Fam83h (Protein FAM83H) in Mus musculus

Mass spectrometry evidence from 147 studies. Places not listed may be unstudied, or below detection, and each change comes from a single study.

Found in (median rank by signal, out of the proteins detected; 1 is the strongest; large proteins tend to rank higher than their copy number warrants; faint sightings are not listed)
* paw skin | no. 780 of 6900 (2 studies, 760 to 800)
* MH22a cells | no. 810 of 6300 (1 study)
* colon epithelium (Mus musculus with Citrobacter rodentium) | no. 880 of 6300 (1 study)
* intestinal epithelial cells | no. 1200 of 7300 (1 study)
* colon epithelial cells | no. 1100 of 4700 (5 studies, 540 to 3200)
* cornea | no. 550 of 1100 (1 study)
* cortical thymic epithelial cells | no. 900 of 2900 (1 study)
* ileum | no. 1400 of 6100 (1 study)
* distal colon | no. 1400 of 6000 (1 study)
* proximal colon | no. 1500 of 5900 (1 study)
* kidney medullary cells | no. 1300 of 4200 (1 study)
* skin | no. 1000 of 2600 (3 studies, 1000 to 2400)
* intestinal crypts | no. 1400 of 3800 (2 studies, 690 to 2200)
* tear fluid | no. 900 of 1300 (2 studies, 740 to 1000)
* small cell lung cancer cells | no. 1900 of 5700 (1 study)
* hepatocytes | no. 2100 of 6600 (3 studies, 1500 to 2500)
* saliva | no. 1400 of 2700 (1 study)
* mammary tumor cells | no. 1400 of 2700 (1 study)
* skeletal muscle | no. 1900 of 4600 (1 study)
* intestinal organoids | no. 1900 of 4600 (1 study)
* podocytes | no. 2500 of 7400 (1 study)
* pancreatic cancer organoids | no. 2100 of 5100 (1 study)
* large intestine | no. 2700 of 7300 (1 study)
* iKras PDAC cells | no. 2300 of 5100 (1 study)
* gastric epithelial cells | no. 2100 of 4400 (1 study)
* MutuDC cells | no. 2600 of 6400 (1 study)
* mIMCD-3 cells | no. 2400 of 5100 (2 studies, 2000 to 2900)
* LM3 cells | no. 2600 of 5800 (1 study)
* jejunum | no. 2500 of 5400 (3 studies, 2100 to 4500)
* AML12 cells | no. 2700 of 5600 (2 studies, 2300 to 3000)
* small intestine epithelium | no. 2400 of 4200 (2 studies, 1700 to 3100)
* liver | no. 2800 of 5700 (42 studies, middle half 2200 to 3300)
* hepatoma cells | no. 3600 of 8600 (1 study)
* pancreatic islets | no. 3600 of 8400 (3 studies, 3500 to 3800)
* MEF cells | no. 2800 of 5100 (1 study)
* colon (Mus musculus with Citrobacter rodentium) | no. 2700 of 4700 (1 study)
* nucleus pulposus | no. 2600 of 4300 (1 study)
* submandibular gland | no. 2500 of 3900 (1 study)
* small intestine | no. 3100 of 6000 (2 studies, 2000 to 4300)
* sublingual gland | no. 2500 of 3900 (1 study)
* back skin | no. 2500 of 3600 (1 study)
* cecum | no. 2700 of 4200 (1 study)
* brain | no. 4200 of 9200 (2 studies, 4000 to 4300)
* colon | no. 4000 of 8200 (4 studies, 2200 to 5300)
* stomach | no. 3900 of 7700 (3 studies, 2800 to 4600)
* kidney | no. 3700 of 6700 (3 studies, 2900 to 4000)
* MIN6 cells | no. 4200 of 8300 (1 study)
* kidney tubules | no. 3600 of 6100 (2 studies, 3300 to 4000)
* intestine | no. 4100 of 7600 (3 studies, 1900 to 4600)
* pancreas | no. 4100 of 7400 (2 studies, 3500 to 4600)
* embryonic stem cells | no. 3300 of 5000 (5 studies, 1300 to 4600)
* pancreatic cancer cells | no. 4100 of 7100 (1 study)
* embryonic fibroblasts | no. 4000 of 6800 (11 studies, middle half 2800 to 4300)
* pluripotent stem cells | no. 4100 of 7000 (1 study)
* C2C12 cells | no. 4300 of 7200 (1 study)
* Ba/F3 cells | no. 3800 of 5700 (1 study)
* fibroblasts | no. 4500 of 7900 (1 study)
* lung adenocarcinoma cells | no. 3800 of 5500 (1 study)
* NIH-3T3 cells | no. 3800 of 5700 (1 study)
* thymus | no. 4600 of 8000 (1 study)
* lung | no. 4800 of 8400 (5 studies, 3800 to 5500)
* Hepa 1-6 cells | no. 5200 of 7800 (1 study)

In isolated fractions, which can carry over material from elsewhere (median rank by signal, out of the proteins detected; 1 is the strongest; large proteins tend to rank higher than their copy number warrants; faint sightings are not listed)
* embryonic stem cells, chromatin | no. 1500 of 7900 (1 study)

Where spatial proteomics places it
* plasma membrane (UniProt gives cytoplasm and cytoskeleton) | liver

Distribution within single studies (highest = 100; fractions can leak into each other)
* liver 100, kidney 73, brain 40
* small intestine 100, liver 83, large intestine 80, stomach 70, down to lung 30
* paw skin 100, dorsal root ganglion 2

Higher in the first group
* epithelial Dhps deletion vs floxed control, both infected with Citrobacter rodentium, in isolated colonic epithelial cells of mice: 1.6x (n=3)
* Hpb infection (day 14) vs naive, in mast cell ST2 cKO mice, in duodenum of adult MCPT5Cre x ST2f/f mast cell ST2 conditional knockout mice: 1.7x (n=4)
* CYLD-deficient vs wild-type, day 4 of reprogramming, in mouse embryonic fibroblasts and early iPSC colonies during reprogramming with Yamanaka factors: 1.6x (n=3)
* day 3 vs day 0 of reprogramming, CYLD-deficient, in mouse embryonic fibroblasts and early iPSC colonies during reprogramming with Yamanaka factors: 3.2x (n=3)
* Lonp1 siRNA knockdown (48 h) vs non-targeting siRNA, in immortalized mouse embryonic fibroblasts: 1.8x (n=3)
* Clpp knockout plus Lonp1 knockdown vs control, in immortalized mouse embryonic fibroblasts: 2.4x (n=3)
* Lonp1 siRNA knockdown vs non-targeting siRNA, both in Clpp knockout cells, in immortalized mouse embryonic fibroblasts: 2x (n=3)
* sepsis-associated acute kidney injury vs sepsis without kidney injury, both 24 h after LPS, in kidney of adult male C57BL/6 mice: 1.6x (n=6)
* ischemia-reperfusion injury vs sham, both on control diet, in kidney of male mice: 1.7x (n=3)
* SEKI melanoma xenograft cachexia vs tumour-free controls, males, in liver of BALB/c nude mice: 1.3x (n=2)
* hepatocyte Tsc1 knockout with RagA GTP vs wild type, in livers of adult female mice after 24 h fasting: 1.4x (n=4)
* 24 h 2D culture of primary hepatocytes vs whole liver, in primary hepatocytes isolated from liver of adult male C57BL/6NTac mice and 2D-cultured vs liver of adult male C57BL/6NTac mice: 1.6x (n=8)
* IFN-γ activation vs resting, in phagosomes isolated from RAW264.7 mouse macrophages: 4.5x (n=3)

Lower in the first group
* differentiated enterocyte-like state (Wnt inhibition with IWP-2) vs crypt-like state (Wnt stimulation with CHIR99021), in mini-gut organoids grown from mouse Lgr5+ intestinal stem cells in Matrigel: 1.5x (n=3)
* differentiated (Wnt inhibition, IWP-2) vs crypt-like (Wnt stimulation, CHIR99021), in mini-gut organoids grown in Matrigel from mouse Lgr5+ intestinal stem cells: 1.5x (n=3)
* Ndufs4 knockout vs non-targeting control, in allograft tumors of mouse melanoma cells grown in C57BL/6 mice: 5.7x (n=4)
* corneal abrasion (18 h) vs basal, in Pax6+/+ mice, in tears of adult female mice: 1.7x (n=5)

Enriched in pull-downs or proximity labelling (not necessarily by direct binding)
* APEX2-CDK3 proximity labeling vs control AAV, in biotin-phenol proximity-labeled streptavidin pull-downs from AAV-infected primary mouse cortical neurons: quantified only in APEX2-CDK3 (n=3)
* cilia-targeted BioID2 vs BioID2 alone, both wild type, in streptavidin pull-downs from biotin-labelled mouse IMCD3 cells: 2.5x (n=6, technical repeats)

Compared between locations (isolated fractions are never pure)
* distal vs proximal colon epithelium, in Mus musculus: 1.9x lower (n=4)
* kidney vs brain, in Mus musculus: 1.8x higher (n=2)
* kidney vs liver, ZT4, in Mus musculus nuclear extract: 3x lower (n=3)
* kidney vs liver, ZT7, in Mus musculus nuclear extract: 2.6x lower (n=3)
* kidney vs liver, ZT10, in Mus musculus nuclear extract: 1.7x lower (n=3)
* liver vs brain, in Mus musculus: 2.5x higher (n=2)
* lung vs liver, ZT7, in Mus musculus nuclear extract: 3.4x lower (n=3)
* lung vs liver, ZT10, in Mus musculus nuclear extract: 2.1x lower (n=3)
* epithelial cell-enriched fraction vs whole jejunum tissue, in Mus musculus: 2.1x higher (n=9)

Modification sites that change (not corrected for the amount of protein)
* S1030 phosphorylation (Q148V8): ruxolitinib and EPO vs EPO alone, wild-type JAK2, in mouse Ba/F3 pro-B cells expressing JAK2: 1.9x lower (n=4)
* S1030 phosphorylation (Q148V8): 32 °C vs 37 °C, both in 350 mOsm/l medium, in quiescent primary lung fibroblasts from mice, grown to confluence in culture: 1.7x higher (n=2)
* S1035 phosphorylation (Q148V8): hepatocyte Lkb1 knockout vs wild type, fasted, in liver of adult male fasted mice with inducible hepatocyte-specific Lkb1 deletion or Cre-negative Lkb1 flox littermate controls: quantified only in WT fasted (n=4)
* S1035 phosphorylation (Q148V8): 32 °C vs 37 °C, both in 350 mOsm/l medium, in quiescent primary lung fibroblasts from mice, grown to confluence in culture: 1.4x higher (n=2)
* S1041 phosphorylation (Q148V8): chronic insulin vs untreated, both insulin-stimulated, in mouse 3T3-L1 adipocytes differentiated in culture: 1.5x higher (n=4)
* S1041 phosphorylation (Q148V8): ruxolitinib and EPO vs EPO alone, wild-type JAK2, in mouse Ba/F3 pro-B cells expressing JAK2: 2.8x lower (n=4)
* S1097 phosphorylation (Q148V8): HBSS starvation (1 h) vs fed DMEM, in ULK1-re-expressing cells, in ULK1/ULK2 double knockout mouse embryonic fibroblasts: 1.9x higher (n=5)
* S1128 phosphorylation (Q148V8): insulin (100 nM, 10 min) vs no insulin, in control cells, in mouse 3T3-L1 adipocytes differentiated in culture: 2.7x higher (n=6)
* S1128 phosphorylation (Q148V8): insulin (100 nM, 10 min) vs no insulin, in dexamethasone-treated cells, in mouse 3T3-L1 adipocytes differentiated in culture: 2.2x higher (n=4)
* S1128 phosphorylation (Q148V8): insulin (100 nM, 10 min) vs no insulin, in TNF-treated cells, in mouse 3T3-L1 adipocytes differentiated in culture: 2.9x higher (n=4)
* S1128 phosphorylation (Q148V8): insulin (100 nM, 10 min) vs no insulin, in MPQ-treated cells, in mouse 3T3-L1 adipocytes differentiated in culture: 3.2x higher (n=4)
* S1128 phosphorylation (Q148V8): insulin (100 nM, 10 min) vs no insulin, in antimycin A-treated cells, in mouse 3T3-L1 adipocytes differentiated in culture: 3.9x higher (n=4)
* S513 phosphorylation (Q148V8): JAK2 V617F vs wild-type JAK2, both untreated, in mouse Ba/F3 pro-B cells expressing JAK2: quantified only in WT untreated (n=4)
* S522 phosphorylation (Q148V8): dexamethasone vs untreated, both insulin-stimulated, in mouse 3T3-L1 adipocytes differentiated in culture: 1.6x higher (n=4)
* S522 phosphorylation (Q148V8): EPO vs untreated, wild-type JAK2, in mouse Ba/F3 pro-B cells expressing JAK2: 1.7x higher (n=4)
* S522 phosphorylation (Q148V8): Ybx1 shRNA knockdown vs non-targeting shRNA, in mouse Ba/F3 pro-B cells expressing JAK2 V617F: 1.9x lower (n=4)
* S522 phosphorylation (Q148V8): HBSS starvation (1 h) vs fed DMEM, in ULK1-re-expressing cells, in ULK1/ULK2 double knockout mouse embryonic fibroblasts: 1.6x higher (n=5)
* S522 phosphorylation (Q148V8): hepatocyte Lkb1 knockout vs wild type, fasted, in liver of adult male fasted mice with inducible hepatocyte-specific Lkb1 deletion or Cre-negative Lkb1 flox littermate controls: quantified only in Lkb1 KO fasted (n=4)
* S522 phosphorylation (Q148V8): long-acting glucagon analogue vs vehicle, chow diet, in liver of mice: 1.7x lower (n=4)
* S637 phosphorylation (Q148V8): HBSS starvation (1 h) vs fed DMEM, in ULK1-re-expressing cells, in ULK1/ULK2 double knockout mouse embryonic fibroblasts: 1.7x higher (n=5)
* S637 phosphorylation (Q148V8): 32 °C vs 37 °C, both in 350 mOsm/l medium, in quiescent primary lung fibroblasts from mice, grown to confluence in culture: 2.5x higher (n=2)
* S639 phosphorylation (Q148V8): EPO vs untreated, wild-type JAK2, in mouse Ba/F3 pro-B cells expressing JAK2: 1.8x higher (n=4)
* S778 phosphorylation (Q148V8): Fgfr2 lacking exon 18 overexpression vs GFP, in mouse NMuMG mammary epithelial cells stably expressing the indicated construct: 1.9x lower (n=4)
* S778 phosphorylation (Q148V8): Fgfr2 lacking exon 18 vs full-length Fgfr2, in mouse NMuMG mammary epithelial cells stably expressing the indicated construct: 1.8x lower (n=4)
* S835 phosphorylation (Q148V8): ruxolitinib and EPO vs EPO alone, wild-type JAK2, in mouse Ba/F3 pro-B cells expressing JAK2: 1.6x higher (n=4)
* S835 phosphorylation (Q148V8): long-acting glucagon analogue vs vehicle, chow diet, in liver of mice: 1.7x lower (n=4)
* S835 phosphorylation (Q148V8): 32 °C vs 37 °C, both in 350 mOsm/l medium, in quiescent primary lung fibroblasts from mice, grown to confluence in culture: 2.2x higher (n=2)
* S841 phosphorylation (Q148V8): 72 h of epiblast-like cell induction vs untreated, in mouse embryonic stem cells (E14TG2a) differentiated towards epiblast-like cells: quantified only in 72 h (n=4)
* S841 phosphorylation (Q148V8): 32 °C vs 37 °C, both in 350 mOsm/l medium, in quiescent primary lung fibroblasts from mice, grown to confluence in culture: 1.7x higher (n=2)
* S871 phosphorylation (Q148V8): ruxolitinib and EPO vs EPO alone, wild-type JAK2, in mouse Ba/F3 pro-B cells expressing JAK2: 1.6x higher (n=4)
* S871 phosphorylation (Q148V8): 32 °C vs 37 °C, both in 350 mOsm/l medium, in quiescent primary lung fibroblasts from mice, grown to confluence in culture: 1.7x higher (n=2)
* S904 phosphorylation (Q148V8): dexamethasone vs untreated, both unstimulated, in mouse 3T3-L1 adipocytes differentiated in culture: 1.5x higher (n=4)
* S904 phosphorylation (Q148V8): JAK2 V617F vs wild-type JAK2, both untreated, in mouse Ba/F3 pro-B cells expressing JAK2: 7.6x higher (n=4)
* S904 phosphorylation (Q148V8): EPO vs untreated, wild-type JAK2, in mouse Ba/F3 pro-B cells expressing JAK2: 6.8x higher (n=4)
* S904 phosphorylation (Q148V8): Ybx1 shRNA knockdown vs non-targeting shRNA, in mouse Ba/F3 pro-B cells expressing JAK2 V617F: 11x lower (n=4)
* S904 phosphorylation (Q148V8): long-acting glucagon analogue vs vehicle, chow diet, in liver of mice: 1.5x lower (n=4)
* S904 phosphorylation (Q148V8): 32 °C vs 37 °C, both in 350 mOsm/l medium, in quiescent primary lung fibroblasts from mice, grown to confluence in culture: 1.9x higher (n=2)
* S915 phosphorylation (Q148V8): dexamethasone vs untreated, both insulin-stimulated, in mouse 3T3-L1 adipocytes differentiated in culture: 1.5x higher (n=4)
* S915 phosphorylation (Q148V8): dexamethasone vs untreated, both unstimulated, in mouse 3T3-L1 adipocytes differentiated in culture: 1.5x higher (n=4)
* S915 phosphorylation (Q148V8): JAK2 V617F vs wild-type JAK2, both untreated, in mouse Ba/F3 pro-B cells expressing JAK2: 2x lower (n=4)
* S915 phosphorylation (Q148V8): Ybx1 shRNA knockdown vs non-targeting shRNA, in mouse Ba/F3 pro-B cells expressing JAK2 V617F: 1.6x lower (n=4)
* S915 phosphorylation (Q148V8): 32 °C vs 37 °C, both in 350 mOsm/l medium, in quiescent primary lung fibroblasts from mice, grown to confluence in culture: 1.9x higher (n=2)
* S915 phosphorylation (Q148V8): Fgfr2 lacking exon 18 overexpression vs GFP, in mouse NMuMG mammary epithelial cells stably expressing the indicated construct: 1.5x lower (n=4)
* S918 phosphorylation (Q148V8): dexamethasone vs untreated, both insulin-stimulated, in mouse 3T3-L1 adipocytes differentiated in culture: 6.8x lower (n=4)
* S926 phosphorylation (Q148V8): dexamethasone vs untreated, both insulin-stimulated, in mouse 3T3-L1 adipocytes differentiated in culture: 1.5x higher (n=4)
* S926 phosphorylation (Q148V8): dexamethasone vs untreated, both unstimulated, in mouse 3T3-L1 adipocytes differentiated in culture: 1.6x higher (n=4)
* S926 phosphorylation (Q148V8): Ybx1 shRNA knockdown vs non-targeting shRNA, in mouse Ba/F3 pro-B cells expressing JAK2 V617F: 1.9x lower (n=4)
* S926 phosphorylation (Q148V8): 32 °C vs 37 °C, both in 350 mOsm/l medium, in quiescent primary lung fibroblasts from mice, grown to confluence in culture: 1.6x higher (n=2)
* S948 phosphorylation (Q148V8): dexamethasone vs untreated, both insulin-stimulated, in mouse 3T3-L1 adipocytes differentiated in culture: 1.5x higher (n=4)
* S948 phosphorylation (Q148V8): JAK2 V617F vs wild-type JAK2, both untreated, in mouse Ba/F3 pro-B cells expressing JAK2: 1.6x lower (n=4)
* S948 phosphorylation (Q148V8): Ybx1 shRNA knockdown vs non-targeting shRNA, in mouse Ba/F3 pro-B cells expressing JAK2 V617F: 2x lower (n=4)
* S948 phosphorylation (Q148V8): 32 °C vs 37 °C, both in 350 mOsm/l medium, in quiescent primary lung fibroblasts from mice, grown to confluence in culture: 1.6x higher (n=2)
* S970 phosphorylation (Q148V8): chronic insulin vs untreated, both insulin-stimulated, in mouse 3T3-L1 adipocytes differentiated in culture: 3.7x lower (n=4)
* S970 phosphorylation (Q148V8): antimycin A vs untreated, both insulin-stimulated, in mouse 3T3-L1 adipocytes differentiated in culture: 2.3x lower (n=4)
* S970 phosphorylation (Q148V8): dexamethasone vs untreated, both unstimulated, in mouse 3T3-L1 adipocytes differentiated in culture: 1.6x higher (n=4)
* S970 phosphorylation (Q148V8): etoposide (0.5 µM, 4 h) vs untreated, in mouse embryonic stem cells grown in SILAC medium: 1.8x higher (n=2)
* S970 phosphorylation (Q148V8): 32 °C vs 37 °C, both in 350 mOsm/l medium, in quiescent primary lung fibroblasts from mice, grown to confluence in culture: 1.5x higher (n=2)
* T1138 phosphorylation (Q148V8): HBSS starvation (1 h) vs fed DMEM, in ULK1-re-expressing cells, in ULK1/ULK2 double knockout mouse embryonic fibroblasts: 1.9x higher (n=5)
* T873 phosphorylation (Q148V8): 32 °C vs 37 °C, both in 350 mOsm/l medium, in quiescent primary lung fibroblasts from mice, grown to confluence in culture: 1.9x higher (n=2)